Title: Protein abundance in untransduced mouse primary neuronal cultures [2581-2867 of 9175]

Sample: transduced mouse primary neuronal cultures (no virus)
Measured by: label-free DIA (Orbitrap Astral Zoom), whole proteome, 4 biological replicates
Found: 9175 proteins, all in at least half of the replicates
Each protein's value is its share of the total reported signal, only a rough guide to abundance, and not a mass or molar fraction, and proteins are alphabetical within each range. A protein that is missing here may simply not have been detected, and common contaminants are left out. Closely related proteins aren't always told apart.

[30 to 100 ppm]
2310061I04Rik
Abcb9 (ABC-type oligopeptide transporter ABCB9)
Abhd14a (Protein ABHD14A)
Abhd18 (Protein ABHD18)
Ablim1 (Actin-binding LIM protein 1)
Acaca (Acetyl-CoA carboxylase 1)
Acadl (Long-chain specific acyl-CoA dehydrogenase, mitochondrial)
Actl6b (Actin-like protein 6B)
Adar (Double-stranded RNA-specific adenosine deaminase)
Adcy9 (Adenylate cyclase type 9)
Agap2 (Arf-GAP with GTPase, ANK repeat and PH domain-containing protein 2)
Agfg1 (Arf-GAP domain and FG repeat-containing protein 1)
Aip (AH receptor-interacting protein)
Akt3 (RAC-gamma serine/threonine-protein kinase)
Alg10b (Dol-P-Glc:Glc(2)Man(9)GlcNAc(2)-PP-Dol alpha-1,2-glucosyltransferase)
Ampd2 (AMP deaminase 2)
Anapc2 (Anaphase-promoting complex subunit 2)
Anks1b (Ankyrin repeat and sterile alpha motif domain-containing protein 1B)
Apool (MICOS complex subunit Mic27)
Arfgap1 (ADP-ribosylation factor GTPase-activating protein 1)
Atp11c (Phospholipid-transporting ATPase 11C)
B3gat3 (Galactosylgalactosylxylosylprotein 3-beta-glucuronosyltransferase 3)
Bcr (Breakpoint cluster region protein)
Brsk2 (Serine/threonine-protein kinase BRSK2)
Cacnb3 (Voltage-dependent L-type calcium channel subunit beta-3)
Capn7 (Calpain-7)
Cbx5 (Chromobox protein homolog 5)
Ccdc51 (Mitochondrial potassium channel)
Ccdc92b
Ccdc93 (Coiled-coil domain-containing protein 93)
Cdc16 (Cell division cycle protein 16 homolog)
Cdip1 (Cell death-inducing p53-target protein 1)
Cdk11b (Cyclin-dependent kinase 11B)
Celf4 (CUGBP Elav-like family member 4)
Cemip (Cell migration-inducing and hyaluronan-binding protein)
Cep170b (Centrosomal protein of 170 kDa protein B)
Chd6 (Chromodomain-helicase-DNA-binding protein 6)
Chid1 (Chitinase domain-containing protein 1)
Clic4 (Chloride intracellular channel protein 4)
Clptm1 (Putative lipid scramblase CLPTM1)
Clstn3 (Calsyntenin-3)
Cltb (Clathrin light chain B)
Cmip (C-Maf-inducing protein)
Cntnap2 (Contactin-associated protein-like 2)
Coasy (Bifunctional coenzyme A synthase)
Commd2 (COMM domain-containing protein 2)
Cox14 (Cytochrome c oxidase assembly protein COX14)
Cp (Ceruloplasmin)
Cpne1 (Copine-1)
Cpne2 (Copine-2)
Cpsf3 (Cleavage and polyadenylation specificity factor subunit 3)
Crtac1 (Cartilage acidic protein 1)
Csk (Tyrosine-protein kinase CSK)
Ctbp2 (C-terminal-binding protein 2)
Ctnnbl1 (Beta-catenin-like protein 1)
Ctsa (Lysosomal protective protein)
Cyld (Ubiquitin carboxyl-terminal hydrolase CYLD)
Dbt (Lipoamide acyltransferase component of branched-chain alpha-keto acid dehydrogenase complex, mitochondrial)
Deptor (DEP domain-containing mTOR-interacting protein)
Derl1 (Derlin-1)
Dis3 (Exosome complex exonuclease RRP44)
Dmxl1 (DmX-like protein 1)
Dnajb6 (DnaJ homolog subfamily B member 6)
Dock7 (Dedicator of cytokinesis protein 7)
Dpm3 (Dolichol-phosphate mannosyltransferase subunit 3)
Dvl1 (Segment polarity protein dishevelled homolog DVL-1)
Eci2 (Enoyl-CoA delta isomerase 2)
Ecsit (Evolutionarily conserved signaling intermediate in Toll pathway, mitochondrial)
Eif6 (Eukaryotic translation initiation factor 6)
Eipr1 (EARP and GARP complex-interacting protein 1)
Eml1 (Echinoderm microtubule-associated protein-like 1)
Endod1 (Endonuclease domain-containing 1 protein)
Ephx1 (Epoxide hydrolase 1)
Erh (Enhancer of rudimentary homolog)
Evi5l
Fads1 (Acyl-CoA (8-3)-desaturase)
Fads2 (Acyl-CoA 6-desaturase)
FAM120A (Constitutive coactivator of PPAR-gamma-like protein 1)
Fam168a (Protein FAM168A)
Fam171b (Protein FAM171B)
Fbxl16 (F-box/LRR-repeat protein 16)
Fkbp15 (FK506-binding protein 15)
Fkbp2 (Peptidyl-prolyl cis-trans isomerase FKBP2)
Fn1 (Fibronectin)
Foxj3 (Forkhead box protein J3)
Frmd4a (FERM domain-containing protein 4A)
Frrs1l (DOMON domain-containing protein FRRS1L)
Gak (Cyclin-G-associated kinase)
Galk1 (Galactokinase)
Gga3 (ADP-ribosylation factor-binding protein GGA3)
Gipc1 (PDZ domain-containing protein GIPC1)
Git2 (ARF GTPase-activating protein GIT2)
Glrx5 (Glutaredoxin-related protein 5, mitochondrial)
Glyr1 (Cytokine-like nuclear factor N-PAC)
Gna13 (Guanine nucleotide-binding protein subunit alpha-13)
Gnl3l (Guanine nucleotide-binding protein-like 3-like protein)
Golph3 (Golgi phosphoprotein 3)
Grm5 (Metabotropic glutamate receptor 5)
Gtf2e2 (General transcription factor IIE subunit 2)
Gtf3c2 (General transcription factor 3C polypeptide 2)
Hadh (Hydroxyacyl-coenzyme A dehydrogenase, mitochondrial)
Hdac4 (Histone deacetylase 4)
Hexb (Beta-hexosaminidase subunit beta)
Hs2st1 (Heparan sulfate 2-O-sulfotransferase 1)
Hspa13 (Heat shock 70 kDa protein 13)
Ids (Iduronate 2-sulfatase)
Ift80 (Intraflagellar transport protein 80 homolog)
Igf2bp1 (Insulin-like growth factor 2 mRNA-binding protein 1)
Igf2r (Cation-independent mannose-6-phosphate receptor)
Inpp5k (Inositol polyphosphate 5-phosphatase K)
Irf2bpl (Probable E3 ubiquitin-protein ligase IRF2BPL)
Kcnk10 (Potassium channel subfamily K member 10)
Kiaa0513 (Uncharacterized protein KIAA0513)
Kmt2a (Histone-lysine N-methyltransferase 2A)
Lactb2 (Endoribonuclease LACTB2)
Letmd1 (LETM1 domain-containing protein 1)
Lgalsl (Galectin-related protein)
Lgi1 (Leucine-rich glioma-inactivated protein 1)
Lgi2 (Leucine-rich repeat LGI family member 2)
Lig3 (DNA ligase 3)
Lix1l (LIX1-like protein)
Lmtk3 (Serine/threonine-protein kinase LMTK3)
Lonp2 (Lon protease homolog 2, peroxisomal)
Lrrc40 (Leucine-rich repeat-containing protein 40)
Luzp2 (Leucine zipper protein 2)
Mad1l1 (Mitotic spindle assembly checkpoint protein MAD1)
Map2k6 (Dual specificity mitogen-activated protein kinase kinase 6)
Map3k7 (Mitogen-activated protein kinase kinase kinase 7)
Mapk8ip3 (C-Jun-amino-terminal kinase-interacting protein 3)
Mb21d2 (Nucleotidyltransferase MB21D2)
Mccc2 (Methylcrotonoyl-CoA carboxylase beta chain, mitochondrial)
Mesd (LRP chaperone MESD)
Mia2 (Melanoma inhibitory activity protein 2)
Mib2 (E3 ubiquitin-protein ligase MIB2)
Mob4 (MOB-like protein phocein)
Mon2 (Protein MON2 homolog)
Mras (Ras-related protein M-Ras)
Mrpl1 (Large ribosomal subunit protein uL1m)
Mrpl24 (Large ribosomal subunit protein uL24m)
Mrpl3 (Large ribosomal subunit protein uL3m)
Mrps16 (Small ribosomal subunit protein bS16m)
Mrps2 (Small ribosomal subunit protein uS2m)
Mrps25 (Small ribosomal subunit protein mS25)
Msh2 (DNA mismatch repair protein Msh2)
Mtcl1 (Microtubule cross-linking factor 1)
Mtmr7 (Phosphatidylinositol-3-phosphate phosphatase MTMR7)
Mtmr9 (Myotubularin-related protein 9)
Mtpn (Myotrophin)
Naa35 (N-alpha-acetyltransferase 35, NatC auxiliary subunit)
Nacad (NAC-alpha domain-containing protein 1)
Nampt (Nicotinamide phosphoribosyltransferase)
Nceh1 (Neutral cholesterol ester hydrolase 1)
Ndufaf4 (NADH dehydrogenase [ubiquinone] 1 alpha subcomplex assembly factor 4)
Necab1 (N-terminal EF-hand calcium-binding protein 1)
Necab2 (N-terminal EF-hand calcium-binding protein 2)
Nedd8 (Ubiquitin-like protein NEDD8)
Nefm (Neurofilament medium polypeptide)
Nf2 (Merlin)
Nfs1 (Cysteine desulfurase)
Nipa1 (Magnesium transporter NIPA1)
Nit1 (Deaminated glutathione amidase)
Nprl2 (GATOR1 complex protein NPRL2)
Nptxr (Neuronal pentraxin receptor)
Nrbp2 (Nuclear receptor-binding protein 2)
Nrcam (Neuronal cell adhesion molecule)
Nsg1 (Neuronal vesicle trafficking-associated protein 1)
Nup62 (Nuclear pore glycoprotein p62)
Olfm1 (Noelin)
Ophn1 (Oligophrenin-1)
Os9 (Protein OS-9)
Osbpl2 (Oxysterol-binding protein-related protein 2)
Pcbp3 (Poly(rC)-binding protein 3)
Pcdhgc4
Pde10a (cAMP and cAMP-inhibited cGMP 3',5'-cyclic phosphodiesterase 10A)
Pde4d (3',5'-cyclic-AMP phosphodiesterase 4D)
Pex14 (Peroxisomal membrane protein PEX14)
Pfdn6 (Prefoldin subunit 6)
Pgm3 (Phosphoacetylglucosamine mutase)
Phf5a (PHD finger-like domain-containing protein 5A)
Pigk (GPI-anchor transamidase)
Pigs (GPI-anchor transamidase component PIGS)
Pigt (GPI-anchor transamidase component PIGT)
Pitpnb (Phosphatidylinositol transfer protein beta isoform)
Pitpnm1 (Membrane-associated phosphatidylinositol transfer protein 1)
Plcl2 (Inactive phospholipase C-like protein 2)
Plppr2 (Phospholipid phosphatase-related protein type 2)
Pls3 (Plastin-3)
Plxnb2 (Plexin-B2)
Plxnc1 (Plexin-C1)
Pmpcb (Mitochondrial-processing peptidase subunit beta)
Pnpo (Pyridoxine-5'-phosphate oxidase)
Polr2h (DNA-directed RNA polymerases I, II, and III subunit RPABC3)
Ppa2 (Inorganic pyrophosphatase 2, mitochondrial)
Ppp2r1b (Serine/threonine-protein phosphatase 2A 65 kDa regulatory subunit A beta isoform)
Ppp6r2 (Serine/threonine-protein phosphatase 6 regulatory subunit 2)
Prcc
Prkag1 (5'-AMP-activated protein kinase subunit gamma-1)
Prmt8 (Protein arginine N-methyltransferase 8)
Prrc1 (Protein PRRC1)
Ptpn1 (Tyrosine-protein phosphatase non-receptor type 1)
Ptprn2 (Receptor-type tyrosine-protein phosphatase N2)
Pum1 (Pumilio homolog 1)
Pycr1 (Pyrroline-5-carboxylate reductase 1, mitochondrial)
Rabif (Guanine nucleotide exchange factor MSS4)
Rad23b (UV excision repair protein RAD23 homolog B)
Raph1
Rbm12 (RNA-binding protein 12)
Rbm3 (RNA-binding protein 3)
Rcc2 (Protein RCC2)
Rcn2 (Reticulocalbin-2)
Rem2 (GTP-binding protein REM 2)
Rims1 (Regulating synaptic membrane exocytosis protein 1)
Rmdn1 (Regulator of microtubule dynamics protein 1)
RtcA (RNA 3'-terminal phosphate cyclase)
Scd2 (Stearoyl-CoA desaturase 2)
Scyl2 (SCY1-like protein 2)
Sdr39u1 (Epimerase family protein SDR39U1)
Sec61b (Protein transport protein Sec61 subunit beta)
Sema3c (Semaphorin-3C)
Sez6l (Seizure 6-like protein)
Sh3gl3 (Endophilin-A3)
Shc3 (SHC-transforming protein 3)
Shoc2 (Leucine-rich repeat protein SHOC-2)
Shprh (E3 ubiquitin-protein ligase SHPRH)
Sipa1l3 (Signal-induced proliferation-associated 1-like protein 3)
Slc49a4 (Solute carrier family 49 member 4)
Slc4a10 (Sodium-driven chloride bicarbonate exchanger)
Slc7a3 (Cationic amino acid transporter 3)
Slc9a6 (Sodium/hydrogen exchanger 6)
Smarcd1 (SWI/SNF-related matrix-associated actin-dependent regulator of chromatin subfamily D member 1)
Snap29 (Synaptosomal-associated protein 29)
Snrk (SNF-related serine/threonine-protein kinase)
Snw1 (SNW domain-containing protein 1)
Snx27 (Sorting nexin-27)
Snx30 (Sorting nexin-30)
Sos1 (Son of sevenless homolog 1)
Spats2l (SPATS2-like protein)
Srpk2 (SRSF protein kinase 2)
Ssbp1 (Single-stranded DNA-binding protein, mitochondrial)
Stag1 (Cohesin subunit SA-1)
Steep1 (STING ER exit protein)
Stk39 (STE20/SPS1-related proline-alanine-rich protein kinase)
Strip1 (Striatin-interacting protein 1)
Sv2b (Synaptic vesicle glycoprotein 2B)
Synpr (Synaptoporin)
Syvn1 (E3 ubiquitin-protein ligase synoviolin)
Taco1 (Translational activator of cytochrome c oxidase 1)
Tamm41 (Phosphatidate cytidylyltransferase, mitochondrial)
Tefm (Transcription elongation factor, mitochondrial)
Tial1 (Nucleolysin TIAR)
Tjp1 (Tight junction protein 1)
Tmem109 (Voltage-gated monoatomic cation channel TMEM109)
Tmem145 (Transmembrane protein 145)
Tmem41b (Transmembrane protein 41B)
Tmem63c (Osmosensitive cation channel TMEM63C)
Tmem97 (Sigma intracellular receptor 2)
Tpm3 (Tropomyosin alpha-3 chain)
Trappc2l (Trafficking protein particle complex subunit 2-like protein)
Trip12 (E3 ubiquitin-protein ligase TRIP12)
Tspan13 (Tetraspanin-13)
Tspan14 (Tetraspanin-14)
Tspyl4 (Testis-specific Y-encoded-like protein 4)
Ttbk1 (Tau-tubulin kinase 1)
Twf2 (Twinfilin-2)
Txlna (Alpha-taxilin)
Txndc17 (Thioredoxin domain-containing protein 17)
Txndc5 (Thioredoxin domain-containing protein 5)
Uba5 (Ubiquitin-like modifier-activating enzyme 5)
Ube2i (SUMO-conjugating enzyme UBC9)
Ube3c (Ubiquitin-protein ligase E3C)
Uckl1 (Uridine-cytidine kinase-like 1)
Uevld (Ubiquitin-conjugating enzyme E2 variant 3)
Ufd1 (Ubiquitin recognition factor in ER-associated degradation protein 1)
Usp10 (Ubiquitin carboxyl-terminal hydrolase 10)
Usp15 (Ubiquitin carboxyl-terminal hydrolase 15)
Usp24 (Ubiquitin carboxyl-terminal hydrolase 24)
Usp34 (Ubiquitin carboxyl-terminal hydrolase 34)
Vash1 (Tubulinyl-Tyr carboxypeptidase 1)
Vps18 (Vacuolar protein sorting-associated protein 18 homolog)
Wdr18 (WD repeat-containing protein 18)
Wdr44 (WD repeat-containing protein 44)
Wdr5 (WD repeat-containing protein 5)
Yipf3 (Protein YIPF3)
Yme1l1 (ATP-dependent zinc metalloprotease YME1L1)
Zc3hc1 (Zinc finger C3HC-type protein 1)
Zdhhc2 (Palmitoyltransferase ZDHHC2)
Znf512 (Zinc finger protein 512)